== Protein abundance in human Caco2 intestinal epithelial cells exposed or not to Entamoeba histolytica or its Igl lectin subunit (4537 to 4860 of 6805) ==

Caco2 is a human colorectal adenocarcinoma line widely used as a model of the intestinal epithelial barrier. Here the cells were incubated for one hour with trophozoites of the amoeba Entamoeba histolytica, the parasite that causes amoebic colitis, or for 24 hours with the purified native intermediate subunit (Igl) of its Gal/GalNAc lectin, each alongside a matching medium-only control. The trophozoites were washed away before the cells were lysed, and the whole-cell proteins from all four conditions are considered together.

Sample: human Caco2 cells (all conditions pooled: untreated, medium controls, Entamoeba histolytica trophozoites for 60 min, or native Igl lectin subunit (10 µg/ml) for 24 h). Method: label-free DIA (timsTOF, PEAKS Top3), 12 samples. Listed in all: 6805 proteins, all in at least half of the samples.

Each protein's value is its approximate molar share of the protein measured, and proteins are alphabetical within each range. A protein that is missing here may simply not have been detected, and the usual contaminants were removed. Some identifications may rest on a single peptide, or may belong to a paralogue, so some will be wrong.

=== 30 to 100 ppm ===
gene	name
AAGAB	Alpha- and gamma-adaptin-binding protein p34
ABCA2	ATP-binding cassette sub-family A member 2
ABCC4	ATP-binding cassette sub-family C member 4
ACOT6	Acyl-coenzyme A thioesterase 6
ADAM10	Disintegrin and metalloproteinase domain-containing protein 10
ADAM17	Disintegrin and metalloproteinase domain-containing protein 17
AGTPBP1	Cytosolic carboxypeptidase 1
AKR7A3	Aldo-keto reductase family 7 member A3
ALAD	Delta-aminolevulinic acid dehydratase
ALKBH4	Alpha-ketoglutarate-dependent dioxygenase alkB homolog 4
ALPI	Intestinal-type alkaline phosphatase
ANKRD11	Ankyrin repeat domain-containing protein 11
ANKS1A	Ankyrin repeat and SAM domain-containing protein 1A
ANO10	Anoctamin-10
AP1G2	AP-1 complex subunit gamma-like 2
ARHGAP26	Rho GTPase-activating protein 26
ARHGAP42	Rho GTPase-activating protein 42
ARHGEF11	Rho guanine nucleotide exchange factor 11
ARID1B	AT-rich interactive domain-containing protein 1B
ARID2	AT-rich interactive domain-containing protein 2
ARID4A	AT-rich interactive domain-containing protein 4A
ARL2BP	ADP-ribosylation factor-like protein 2-binding protein
ARL5B	ADP-ribosylation factor-like protein 5B
ASAP2	Arf-GAP with SH3 domain, ANK repeat and PH domain-containing protein 2
ATAD1	Outer mitochondrial transmembrane helix translocase
ATG101	Autophagy-related protein 101
ATP5F1C	ATP synthase F(1) complex subunit gamma, mitochondrial
BACH1	Transcription regulator protein BACH1
BCOR	BCL-6 corepressor
BIN3	Bridging integrator 3
BLMH	Bleomycin hydrolase
BLTP1	Bridge-like lipid transfer protein family member 1
BPGM	Bisphosphoglycerate mutase
BPTF	Nucleosome-remodeling factor subunit BPTF
BRF1	Transcription factor IIIB 90 kDa subunit
BTF3L4	Transcription factor BTF3 homolog 4
C12orf57	Protein C10
C1orf50	Uncharacterized protein C1orf50
C2orf49	Ashwin
CACNA2D1	Voltage-dependent calcium channel subunit alpha-2/delta-1
CAPN15	Calpain-15
CAPNS2	Calpain small subunit 2
CBR3	Carbonyl reductase [NADPH] 3
CCDC117	Coiled-coil domain-containing protein 117
CD55	Complement decay-accelerating factor
CD99	CD99 antigen
CDNF	Cerebral dopamine neurotrophic factor
CEP170	Centrosomal protein of 170 kDa
CEP78	Centrosomal protein of 78 kDa
CEP85	Centrosomal protein of 85 kDa
CERCAM	Inactive glycosyltransferase 25 family member 3
CERT1	Ceramide transfer protein
CHMP7	Charged multivesicular body protein 7
CKS1B	Cyclin-dependent kinases regulatory subunit 1
CLCC1	Chloride channel CLIC-like protein 1
CLK1	Dual specificity protein kinase CLK1
CLYBL	Citramalyl-CoA lyase, mitochondrial
CNOT11	CCR4-NOT transcription complex subunit 11
CNTLN	Centlein
CORO2A	Coronin-2A
CPA2	Carboxypeptidase A2
CPA5	Carboxypeptidase A5
CRTC2	CREB-regulated transcription coactivator 2
CYFIP2	Cytoplasmic FMR1-interacting protein 2
D2HGDH	D-2-hydroxyglutarate dehydrogenase, mitochondrial
DBNDD1	Dysbindin domain-containing protein 1
DDX19A	ATP-dependent RNA helicase DDX19A
DDX39A	ATP-dependent RNA helicase DDX39A
DDX47	Probable ATP-dependent RNA helicase DDX47
DDX55	ATP-dependent RNA helicase DDX55
DENND1A	DENN domain-containing protein 1A
DHRS4	Dehydrogenase/reductase SDR family member 4
DHRS7B	Dehydrogenase/reductase SDR family member 7B
DHRSX	Polyprenol dehydrogenase
DIAPH3	Protein diaphanous homolog 3
DMAP1	DNA methyltransferase 1-associated protein 1
DNAJB3	DnaJ homolog subfamily B member 3
DNAJC11	DnaJ homolog subfamily C member 11
DNAJC14	DnaJ homolog subfamily C member 14
DPH2	2-(3-amino-3-carboxypropyl)histidine synthase subunit 2
EAPP	E2F-associated phosphoprotein
ECD	Protein ecdysoneless homolog
ECSIT	Evolutionarily conserved signaling intermediate in Toll pathway, mitochondrial
EEF1AKMT2	EEF1A lysine methyltransferase 2
EEIG2	EEIG family member 2
EIF2AK3	Eukaryotic translation initiation factor 2-alpha kinase 3
ENDOG	Endonuclease G, mitochondrial
EOGT	EGF domain-specific O-linked N-acetylglucosamine transferase
EVI5L	EVI5-like protein
EXD2	Exonuclease 3'-5' domain-containing protein 2
FAM120B	Constitutive coactivator of peroxisome proliferator-activated receptor gamma
FAM169A	Soluble lamin-associated protein of 75 kDa
FANCE	Fanconi anemia group E protein
FHIP2A	FHF complex subunit HOOK interacting protein 2A
FIP1L1	Pre-mRNA 3'-end-processing factor FIP1
FIS1	Mitochondrial fission 1 protein
FLAD1	FAD synthase
FUT8	Alpha-(1,6)-fucosyltransferase
GBE1	1,4-alpha-glucan-branching enzyme
GLE1	mRNA export factor GLE1
GM2A	Ganglioside GM2 activator
GMNN	Geminin
GNB1	Guanine nucleotide-binding protein G(I)/G(S)/G(T) subunit beta-1
GPN1	GPN-loop GTPase 1
GPRC5A	Retinoic acid-induced protein 3
GPX1	Glutathione peroxidase 1
GRB7	Growth factor receptor-bound protein 7
GREB1L	GREB1-like protein
HDHD3	Haloacid dehalogenase-like hydrolase domain-containing protein 3
HEXIM2	Protein HEXIM2
HLA-DQA1	HLA class II histocompatibility antigen, DQ alpha 1 chain
HLA-E	HLA class I histocompatibility antigen, alpha chain E
HMGN1	Non-histone chromosomal protein HMG-14
HMOX1	Heme oxygenase 1
HOMER1	Homer protein homolog 1
HOOK1	Protein Hook homolog 1
HSD17B12	Very-long-chain 3-oxoacyl-CoA reductase
HSP90AB2P	Putative heat shock protein HSP 90-beta 2
IBA57	Iron-sulfur cluster assembly factor IBA57, mitochondrial
IMP3	U3 small nucleolar ribonucleoprotein protein IMP3
INIP	SOSS complex subunit C
INO80	Chromatin-remodeling ATPase INO80
IPO13	Importin-13
JMJD6	Bifunctional arginine demethylase and lysyl-hydroxylase JMJD6
KDM5C	Lysine-specific demethylase 5C
KHDC4	KH homology domain-containing protein 4
KIF1C	Kinesin-like protein KIF1C
LANCL2	LanC-like protein 2
LCMT2	tRNA wybutosine-synthesizing protein 4
LETM1	Mitochondrial proton/calcium exchanger protein
LETMD1	LETM1 domain-containing protein 1
LIN7A	Protein lin-7 homolog A
LRRFIP2	Leucine-rich repeat flightless-interacting protein 2
LSM12	Protein LSM12
LYRM4	LYR motif-containing protein 4
MARCHF5	E3 ubiquitin-protein ligase MARCHF5
MARF1	Meiosis regulator and mRNA stability factor 1
MARS2	Methionine--tRNA ligase, mitochondrial
MBD4	Methyl-CpG-binding domain protein 4
MCCC1	Methylcrotonoyl-CoA carboxylase subunit alpha, mitochondrial
MCFD2	Multiple coagulation factor deficiency protein 2
MCU	Calcium uniporter protein, mitochondrial
MDP1	Magnesium-dependent phosphatase 1
MED24	Mediator of RNA polymerase II transcription subunit 24
MED28	Mediator of RNA polymerase II transcription subunit 28
MEN1	Menin
METTL8	tRNA N(3)-cytidine methyltransferase METTL8, mitochondrial
MICALL2	MICAL-like protein 2
MLH1	DNA mismatch repair protein Mlh1
MNAT1	CDK-activating kinase assembly factor MAT1
MOSPD2	Motile sperm domain-containing protein 2
MRM1	rRNA methyltransferase 1, mitochondrial
MRPL41	Large ribosomal subunit protein mL41
MRPL43	Large ribosomal subunit protein mL43
MRPL47	Large ribosomal subunit protein uL29m
MRPL53	Large ribosomal subunit protein mL53
MRPS18B	Small ribosomal subunit protein mS40
MTMR14	Phosphatidylinositol-3,5-bisphosphate 3-phosphatase MTMR14
MYCBP	c-Myc-binding protein
MYO1G	Unconventional myosin-Ig
NAXD	ATP-dependent (S)-NAD(P)H-hydrate dehydratase
NBAS	NBAS subunit of NRZ tethering complex
NCK1	SH2/SH3 adapter protein NCK1
NCKAP5L	Nck-associated protein 5-like
NCS1	Neuronal calcium sensor 1
NDST1	Bifunctional heparan sulfate N-deacetylase/N-sulfotransferase 1
NDUFAF3	NADH dehydrogenase [ubiquinone] 1 alpha subcomplex assembly factor 3
NIPSNAP3A	Protein NipSnap homolog 3A
NKAP	NF-kappa-B-activating protein
NME4	Nucleoside diphosphate kinase, mitochondrial
NOSIP	Nitric oxide synthase-interacting protein
NSL1	Kinetochore-associated protein NSL1 homolog
NSMAF	Protein FAN
NT5DC3	5'-nucleotidase domain-containing protein 3
NUBP2	Cytosolic Fe-S cluster assembly factor NUBP2
NUDT16L1	Tudor-interacting repair regulator protein
NUDT19	Acyl-coenzyme A diphosphatase NUDT19
NUSAP1	Nucleolar and spindle-associated protein 1
ORC3	Origin recognition complex subunit 3
ORC6	Origin recognition complex subunit 6
OTUD4	OTU domain-containing protein 4
PALMD	Palmdelphin
PANK1	Pantothenate kinase 1
PANK3	Pantothenate kinase 3
PARD6B	Partitioning defective 6 homolog beta
PCM1	Pericentriolar material 1 protein
PCMTD1	Protein-L-isoaspartate O-methyltransferase domain-containing protein 1
PCYT1B	Choline-phosphate cytidylyltransferase B
PDCD2L	Programmed cell death protein 2-like
PDE8A	High affinity cAMP-specific and IBMX-insensitive 3',5'-cyclic phosphodiesterase 8A
PDRG1	p53 and DNA damage-regulated protein 1
PEX6	Peroxisomal ATPase PEX6
PGGT1B	Geranylgeranyl transferase type-1 subunit beta
PHF21A	PHD finger protein 21A
PIN4	Peptidyl-prolyl cis-trans isomerase NIMA-interacting 4
PINK1	Serine/threonine-protein kinase PINK1, mitochondrial
PIP4K2A	Phosphatidylinositol 5-phosphate 4-kinase type-2 alpha
PLD2	Phospholipase D2
PLEKHA1	Pleckstrin homology domain-containing family A member 1
PLEKHA2	Pleckstrin homology domain-containing family A member 2
POLE2	DNA polymerase epsilon subunit 2
POLE4	DNA polymerase epsilon subunit 4
POLR2I	DNA-directed RNA polymerase II subunit RPB9
PPIG	Peptidyl-prolyl cis-trans isomerase G
PPP1R12B	Protein phosphatase 1 regulatory subunit 12B
PPP1R3D	Protein phosphatase 1 regulatory subunit 3D
PPP1R8	Nuclear inhibitor of protein phosphatase 1
PPP3CB	Serine/threonine-protein phosphatase 2B catalytic subunit beta isoform
PRKCA	Protein kinase C alpha type
PRKCZ	Protein kinase C zeta type
PRPF18	Pre-mRNA-splicing factor 18
PRPF38B	Pre-mRNA-splicing factor 38B
PTER	N-acetyltaurine hydrolase
PTS	6-pyruvoyl tetrahydrobiopterin synthase
PUM2	Pumilio homolog 2
PXDN	Peroxidasin homolog
PYCR2	Pyrroline-5-carboxylate reductase 2
QKI	KH domain-containing RNA-binding protein QKI
RAB13	Ras-related protein Rab-13
RAB22A	Ras-related protein Rab-22A
RAB2A	Ras-related protein Rab-2A
RAB4A	Ras-related protein Rab-4A
RABIF	Guanine nucleotide exchange factor MSS4
RANBP17	Ran-binding protein 17
RAP1GAP2	Rap1 GTPase-activating protein 2
RDH13	Retinol dehydrogenase 13
RFX5	DNA-binding protein RFX5
RGL2	Ral guanine nucleotide dissociation stimulator-like 2
RLIG1	RNA ligase 1
RNPEPL1	Aminopeptidase RNPEPL1
RNPS1	RNA-binding protein with serine-rich domain 1
RPF1	Ribosome production factor 1
RPRD1A	Regulation of nuclear pre-mRNA domain-containing protein 1A
RRAS2	Ras-related protein R-Ras2
RWDD1	RWD domain-containing protein 1
RWDD4	RWD domain-containing protein 4
SELENOP	Selenoprotein P
SERF2	Small EDRK-rich factor 2
SGPL1	Sphingosine-1-phosphate lyase 1
SH3KBP1	SH3 domain-containing kinase-binding protein 1
SIPA1L1	Signal-induced proliferation-associated 1-like protein 1
SIX5	Homeobox protein SIX5
SLC12A2	Solute carrier family 12 member 2
SLC12A9	Solute carrier family 12 member 9
SLC25A40	Mitochondrial glutathione transporter SLC25A40
SMARCA2	SWI/SNF-related matrix-associated actin-dependent regulator of chromatin subfamily A member 2
SMARCAL1	SWI/SNF-related matrix-associated actin-dependent regulator of chromatin subfamily A-like protein 1
SMARCD1	SWI/SNF-related matrix-associated actin-dependent regulator of chromatin subfamily D member 1
SMG8	Nonsense-mediated mRNA decay factor SMG8
SMTN	Smoothelin
SMYD4	Protein-lysine N-methyltransferase SMYD4
SPINDOC	Spindlin interactor and repressor of chromatin-binding protein
SRCAP	Helicase SRCAP
SREBF2	Sterol regulatory element-binding protein 2
STRN4	Striatin-4
STUB1	E3 ubiquitin-protein ligase CHIP
STX17	Syntaxin-17
STX18	Syntaxin-18
SULT1A3	Sulfotransferase 1A3
SULT1A4	Sulfotransferase 1A4
SUPT7L	STAGA complex 65 subunit gamma
SURF2	Surfeit locus protein 2
TAOK3	Serine/threonine-protein kinase TAO3
TARS3	Threonine--tRNA ligase 2, cytoplasmic
TAX1BP3	Tax1-binding protein 3
TBL2	Transducin beta-like protein 2
TENT4A	Terminal nucleotidyltransferase 4A
TEX264	Testis-expressed protein 264
TGS1	Trimethylguanosine synthase
THTPA	Thiamine-triphosphatase
TIAL1	Nucleolysin TIAR
TIMM13	Mitochondrial import inner membrane translocase subunit Tim13
TKTL2	Transketolase-like protein 2
TLE1	Transducin-like enhancer protein 1
TMED4	Transmembrane emp24 domain-containing protein 4
TMT1A	Thiol S-methyltransferase TMT1A
TNFAIP2	Tumor necrosis factor alpha-induced protein 2
TNK2	Activated CDC42 kinase 1
TOLLIP	Toll-interacting protein
TOMM22	Mitochondrial import receptor subunit TOM22 homolog
TOMM40	Mitochondrial import receptor subunit TOM40 homolog
TPRKB	EKC/KEOPS complex subunit TPRKB
TRA2B	Transformer-2 protein homolog beta
TRAPPC12	Trafficking protein particle complex subunit 12
TRAPPC9	Trafficking protein particle complex subunit 9
TRIM24	Transcription intermediary factor 1-alpha
TRIM27	Zinc finger protein RFP
TRIM3	Tripartite motif-containing protein 3
TRIM58	E3 ubiquitin-protein ligase TRIM58
TRPM7	Transient receptor potential cation channel subfamily M member 7
TSEN2	tRNA-splicing endonuclease subunit Sen2
TTC17	Tetratricopeptide repeat protein 17
TTC7A	Tetratricopeptide repeat protein 7A
TTI2	TELO2-interacting protein 2
TUBGCP5	Gamma-tubulin complex component 5
TXNDC9	Thioredoxin domain-containing protein 9
UBE2D1	Ubiquitin-conjugating enzyme E2 D1
UBE2D4	Ubiquitin-conjugating enzyme E2 D4
UBE2R2	Ubiquitin-conjugating enzyme E2 R2
UCK1	Uridine-cytidine kinase 1
UEVLD	Ubiquitin-conjugating enzyme E2 variant 3
UQCRH	Cytochrome b-c1 complex subunit 6, mitochondrial
URB1	Nucleolar pre-ribosomal-associated protein 1
USP1	Ubiquitin carboxyl-terminal hydrolase 1
USP16	Ubiquitin carboxyl-terminal hydrolase 16
USP40	Ubiquitin carboxyl-terminal hydrolase 40
USP48	Ubiquitin carboxyl-terminal hydrolase 48
VDAC3	Non-selective voltage-gated ion channel VDAC3
VPS33B	Vacuolar protein sorting-associated protein 33B
VPS41	Vacuolar protein sorting-associated protein 41 homolog
WASH2P	WAS protein family homolog 2
WASH3P	Putative WAS protein family homolog 3
WBP4	WW domain-binding protein 4
YKT6	Synaptobrevin homolog YKT6
YRDC	Threonylcarbamoyl-AMP synthase
ZBTB5	Zinc finger and BTB domain-containing protein 5
ZBTB7B	Zinc finger and BTB domain-containing protein 7B
ZBTB8OS	Protein archease
ZNF106	Zinc finger protein 106
ZNF324B	Zinc finger protein 324B
ZNF326	DBIRD complex subunit ZNF326
ZNF503	Zinc finger protein 503
ZNF618	Zinc finger protein 618
ZNF787	Zinc finger protein 787